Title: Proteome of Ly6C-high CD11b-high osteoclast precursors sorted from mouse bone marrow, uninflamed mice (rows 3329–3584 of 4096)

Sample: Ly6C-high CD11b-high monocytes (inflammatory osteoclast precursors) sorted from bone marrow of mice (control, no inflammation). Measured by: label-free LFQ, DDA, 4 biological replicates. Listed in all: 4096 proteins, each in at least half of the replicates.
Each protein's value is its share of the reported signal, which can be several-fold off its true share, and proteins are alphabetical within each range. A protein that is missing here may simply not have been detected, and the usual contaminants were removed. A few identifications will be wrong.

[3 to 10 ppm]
• Abcd2 ATP-binding cassette sub-family D member 2
• Abhd14b Putative protein-lysine deacylase ABHD14B
• Adi1 Acireductone dioxygenase
• Anapc2 Anaphase-promoting complex subunit 2
• Anapc4 Anaphase-promoting complex subunit 4
• Anapc5 Anaphase-promoting complex subunit 5
• Anapc7 Anaphase-promoting complex subunit 7
• Ano6 Anoctamin-6
• Aoah Acyloxyacyl hydrolase
• Arl2 ADP-ribosylation factor-like protein 2
• Armc1 Armadillo repeat-containing protein 1
• Arpc1a Actin-related protein 2/3 complex subunit 1A
• Asph Aspartyl/asparaginyl beta-hydroxylase
• Atg5 Autophagy protein 5
• Atp2b4 Plasma membrane calcium-transporting ATPase 4
• Bag5 BAG family molecular chaperone regulator 5
• Bcas3 BCAS3 microtubule associated cell migration factor
• Bcl10 B-cell lymphoma/leukemia 10
• Bloc1s4 Biogenesis of lysosome-related organelles complex 1 subunit 4
• Bysl Bystin
• Camk2g Calcium/calmodulin-dependent protein kinase type II subunit gamma
• Casc3 Protein CASC3
• Cask Peripheral plasma membrane protein CASK
• Cds2 Phosphatidate cytidylyltransferase 2
• Cenpe Centromere-associated protein E
• Cenpf Centromere protein F
• Cep128 Centrosomal protein of 128 kDa
• Cgas Cyclic GMP-AMP synthase
• Chd2 Chromodomain-helicase-DNA-binding protein 2
• Chek2 Serine/threonine-protein kinase Chk2
• Chmp3 Charged multivesicular body protein 3
• Cit Citron Rho-interacting kinase
• Clec2d C-type lectin domain family 2 member D
• Cmip C-Maf-inducing protein
• Cog4 Conserved oligomeric Golgi complex subunit 4
• Commd1 COMM domain-containing protein 1
• Cops7b COP9 signalosome complex subunit 7b
• Cox15 Heme A synthase COX15
• Crebbp Histone lysine acetyltransferase CREBBP
• Crk Adapter molecule crk
• Csf2ra Granulocyte-macrophage colony-stimulating factor receptor subunit alpha
• Csgalnact2 Chondroitin sulfate N-acetylgalactosaminyltransferase 2
• Cstf2t Cleavage stimulation factor subunit 2 tau variant
• Ctc1 CST complex subunit CTC1
• Ctdspl2 CTD small phosphatase-like protein 2
• Cyp39a1 24-hydroxycholesterol 7-alpha-hydroxylase
• Dcaf13 DDB1- and CUL4-associated factor 13
• Dctn5 Dynactin subunit 5
• Dctn6 Dynactin subunit 6
• Ddx19b RNA helicase
• Ddx56 Probable ATP-dependent RNA helicase DDX56
• Dennd10 DENN domain-containing protein 10
• Dennd5a DENN domain-containing protein 5A
• Dhx35 Probable ATP-dependent RNA helicase DHX35
• Dhx37 DEAH (Asp-Glu-Ala-His) box polypeptide 37
• Dmap1 DNA methyltransferase 1-associated protein 1
• Eepd1 Endonuclease/exonuclease/phosphatase family domain-containing protein 1
• Eif2d Eukaryotic translation initiation factor 2D
• Eif4e2 Eukaryotic translation initiation factor 4E type 2
• Elp3 Elongator complex protein 3
• Endod1 Endonuclease domain-containing 1 protein
• Ergic3 Endoplasmic reticulum-Golgi intermediate compartment protein 3
• Ero1b ERO1-like protein beta
• Exoc1 Exocyst complex component 1
• Faim Fas apoptotic inhibitory molecule 1
• Fam162a Protein FAM162A
• Fam241a Uncharacterized protein FAM241A
• Fam91a1 Protein FAM91A1
• Fcgr1 High affinity immunoglobulin gamma Fc receptor I
• Fkbp11 Peptidyl-prolyl cis-trans isomerase FKBP11
• Fto Alpha-ketoglutarate-dependent dioxygenase FTO
• Fubp3 Far upstream element (FUSE) binding protein 3
• Galnt7 N-acetylgalactosaminyltransferase 7
• Ganc Neutral alpha-glucosidase C
• Ghitm Growth hormone-inducible transmembrane protein
• Gnl3 Guanine nucleotide-binding protein-like 3
• Gnpnat1 Glucosamine 6-phosphate N-acetyltransferase
• Golph3 Golgi phosphoprotein 3
• Gosr1 Golgi SNAP receptor complex member 1
• Gpatch8 G patch domain-containing protein 8
• Grwd1 Glutamate-rich WD repeat-containing protein 1
• Gtf3c4 General transcription factor 3C polypeptide 4
• Haao 3-hydroxyanthranilate 3,4-dioxygenase
• Haus6 HAUS augmin-like complex, subunit 6
• Hdac4 Histone deacetylase 4
• Heatr3 HEAT repeat-containing protein 3
• Hps5 BLOC-2 complex member HPS5
• Hspa13 Heat shock 70 kDa protein 13
• Hspa1a/Hspa1b Heat shock 70 kDa protein 1A
• Iap IgE-binding protein
• Ier3ip1 Immediate early response 3-interacting protein 1
• Ifi205a Interferon-activable protein 205-A
• Ikbkg NF-kappa-B essential modulator
• Ilvbl 2-hydroxyacyl-CoA lyase 2
• Ints14 Integrator complex subunit 14
• Ipo11 Importin-11
• Ipo4 Importin-4
• Irf2 Interferon regulatory factor 2
• Isy1 Pre-mRNA-splicing factor ISY1 homolog
• Itpr3 Inositol 1,4,5-trisphosphate-gated calcium channel ITPR3
• Kcmf1 E3 ubiquitin-protein ligase KCMF1
• Kdm6a Lysine-specific demethylase 6A
• Kras GTPase KRas
• Lcmt1 Leucine carboxyl methyltransferase 1
• Lman2l VIP36-like protein
• Lonp2 Lon protease homolog 2, peroxisomal
• LRWD1 Leucine-rich repeat and WD repeat-containing protein 1
• Mbd1 Methyl-CpG-binding domain protein 1
• Mcu Calcium uniporter protein, mitochondrial
• Meaf6 Chromatin modification-related protein MEAF6
• Med1 Mediator of RNA polymerase II transcription subunit 1
• Med15 Mediator of RNA polymerase II transcription subunit 15
• Med6 Mediator of RNA polymerase II transcription subunit 6
• Mefv Pyrin
• Mettl1 tRNA (guanine-N(7)-)-methyltransferase
• Micu2 Calcium uptake protein 2, mitochondrial
• Mon2 Protein MON2 homolog
• Mrpl10 Large ribosomal subunit protein uL10m
• Mrpl14 Large ribosomal subunit protein uL14m
• Mrpl15 Large ribosomal subunit protein uL15m
• Mrpl21 Large ribosomal subunit protein bL21m
• Mrpl47 Large ribosomal subunit protein uL29m
• Mrpl48 Large ribosomal subunit protein mL48
• Mrps26 Small ribosomal subunit protein mS26
• Mtnd1 NADH-ubiquinone oxidoreductase chain 1
• Mtpap Poly(A) RNA polymerase, mitochondrial
• Mycbp2 E3 ubiquitin-protein ligase MYCBP2
• Nadk2 NAD kinase 2, mitochondrial
• Nelfcd Negative elongation factor D
• Nfatc2 Nuclear factor of activated T-cells, cytoplasmic 2
• Nfatc2ip NFATC2-interacting protein
• Ngdn Neuroguidin
• Nin Ninein
• Nlrp1a NACHT, LRR and PYD domains-containing protein 1a
• Nol7 U3 small nucleolar RNA-associated protein NOL7
• Nop14 Nucleolar protein 14
• Notch2 Neurogenic locus notch homolog protein 2
• Nsrp1 Nuclear speckle splicing regulatory protein 1
• Nt5dc2 5'-nucleotidase domain containing 2
• Nudcd1 NudC domain-containing protein 1
• Nxn Nucleoredoxin
• Oga Protein O-GlcNAcase
• Otud6b Deubiquitinase OTUD6B
• Otulin Ubiquitin thioesterase otulin
• Oxsm 3-oxoacyl-[acyl-carrier-protein] synthase, mitochondrial
• Pan3 PAN2-PAN3 deadenylation complex subunit Pan3
• Parp12 Protein mono-ADP-ribosyltransferase PARP12
• Pcm1 Pericentriolar material 1 protein
• Pex5 Peroxisomal targeting signal 1 receptor
• Phax Phosphorylated adapter RNA export protein
• Pi16 Peptidase inhibitor 16
• Pi4k2a Phosphatidylinositol 4-kinase type 2-alpha
• Pisd Phosphatidylserine decarboxylase proenzyme, mitochondrial
• Plcb1 1-phosphatidylinositol 4,5-bisphosphate phosphodiesterase beta-1
• Plcb3 1-phosphatidylinositol 4,5-bisphosphate phosphodiesterase beta-3
• Pole DNA polymerase epsilon catalytic subunit A
• Polr1b DNA-directed RNA polymerase I subunit RPA2
• Polr1c DNA-directed RNA polymerases I and III subunit RPAC1
• Pon3 Serum paraoxonase/lactonase 3
• Ppm1a Protein phosphatase 1A
• Ppp1r12c Protein phosphatase 1 regulatory subunit 12C
• Prkd3 Serine/threonine-protein kinase D3
• Psd4 PH and SEC7 domain-containing protein 4
• Psme4 Proteasome activator complex subunit 4
• Psmg4 Proteasome assembly chaperone 4
• Ptgs1 Prostaglandin G/H synthase 1
• Ptpn23 Tyrosine-protein phosphatase non-receptor type 23
• Ptrhd1 Putative peptidyl-tRNA hydrolase PTRHD1
• Pus7 Pseudouridylate synthase 7 homolog
• Pwp2 Periodic tryptophan protein 2 homolog
• Racgap1 Rac GTPase-activating protein 1
• Ranbp10 Ran-binding protein 10
• Rbm33 RNA-binding protein 33
• Rbm38/Rbm24 RNA-binding protein 38
• Rcn2 Reticulocalbin-2
• Rfx1 MHC class II regulatory factor RFX1
• Rhot1 Mitochondrial Rho GTPase 1
• Rhot2 Mitochondrial Rho GTPase 2
• Rnf113a2 Ring finger protein 113A2
• Rnf2 E3 ubiquitin-protein ligase RING2
• Rraga/Rragb Ras-related GTP-binding protein A
• Rsf1 Remodeling and spacing factor 1
• Rsrc2 Arginine/serine-rich coiled-coil protein 2
• Rwdd4 RWD domain-containing protein 4
• Samd9l Sterile alpha motif domain-containing protein 9-like
• Sbf1 Myotubularin-related protein 5
• Sbno1 Protein strawberry notch homolog 1
• Scfd2 Sec1 family domain-containing protein 2
• Setdb1 Histone-lysine N-methyltransferase SETDB1
• Sfswap Splicing factor, suppressor of white-apricot homolog
• Sfxn2 Sideroflexin-2
• Sh3pxd2b SH3 and PX domain-containing protein 2B
• Shq1 Protein SHQ1 homolog
• Sil1 Nucleotide exchange factor SIL1
• Slc27a4 Long-chain fatty acid transport protein 4
• Slc9a9 Sodium/hydrogen exchanger 9
• Sowahc Ankyrin repeat domain-containing protein SOWAHC
• Spryd4 SPRY domain-containing protein 4
• Srbd1 S1 RNA-binding domain-containing protein 1
• Srp19 Signal recognition particle 19 kDa protein
• Stam2 Signal transducing adapter molecule 2
• Stambp STAM-binding protein
• Stk17b Serine/threonine-protein kinase 17B
• Tacc3 Transforming acidic coiled-coil-containing protein 3
• Taco1 Translational activator of cytochrome c oxidase 1
• Taf6 Transcription initiation factor TFIID subunit 6
• Taf9 Transcription initiation factor TFIID subunit 9
• Tapbpl Tapasin-related protein
• Tbc1d22a TBC1 domain family member 22A
• Tfam Transcription factor A, mitochondrial
• Tgtp1/Tgtp2 T-cell-specific guanine nucleotide triphosphate-binding protein 1
• Thyn1 Thymocyte nuclear protein 1
• Timm23 Mitochondrial import inner membrane translocase subunit Tim23
• Tlr13 Toll-like receptor 13
• Tlr2 Toll-like receptor 2
• Tmem14c Transmembrane protein 14C
• Tmem167a Protein kish-A
• Tmem68 DGAT1/2-independent enzyme synthesizing storage lipids
• Topbp1 DNA topoisomerase 2-binding protein 1
• Tor1aip2 Torsin-1A-interacting protein 2
• Tor1b Torsin-1B
• Traf3ip3 TRAF3-interacting JNK-activating modulator
• Trappc4 Trafficking protein particle complex subunit 4
• Trim14 Tripartite motif-containing protein 14
• Trim33 E3 ubiquitin-protein ligase TRIM33
• Trmt1l tRNA (guanine(27)-N(2))-dimethyltransferase
• Trmt6 tRNA (adenine(58)-N(1))-methyltransferase non-catalytic subunit TRM6
• Tut1 Speckle targeted PIP5K1A-regulated poly(A) polymerase
• Txnrd2 Thioredoxin reductase 2, mitochondrial
• Tyk2 Non-receptor tyrosine-protein kinase TYK2
• Uap1 UDP-N-acetylhexosamine pyrophosphorylase
• Uba7 Ubiquitin-like modifier-activating enzyme 7
• Ube2c Ubiquitin-conjugating enzyme E2 C
• Ube2f NEDD8-conjugating enzyme UBE2F
• Ube2o (E3-independent) E2 ubiquitin-conjugating enzyme UBE2O
• Ubfd1 Ubiquitin domain-containing protein UBFD1
• Ubn1 Ubinuclein-1
• Ubr7 Putative E3 ubiquitin-protein ligase UBR7
• Usf2 Upstream stimulatory factor 2
• Utp3 Something about silencing protein 10
• Uxs1 UDP-glucuronic acid decarboxylase 1
• Vamp4 Vesicle-associated membrane protein 4
• Vkorc1l1 Vitamin K epoxide reductase complex subunit 1-like protein 1
• Vmp1 Vacuole membrane protein 1
• Vps28 Vacuolar protein sorting-associated protein 28 homolog
• Vps45 Vacuolar protein sorting-associated protein 45
• Washc3 WASH complex subunit 3
• Wdr3 WD repeat-containing protein 3
• Wdr74 WD repeat-containing protein 74
• Wiz Protein Wiz
• Wrnip1 ATPase WRNIP1
• Xpo4 Exportin-4
• Xpot Exportin-T
• Zdhhc13 Palmitoyltransferase ZDHHC13
• Zdhhc21 Palmitoyltransferase ZDHHC21
• Znf710/Znf366 Zinc finger protein 710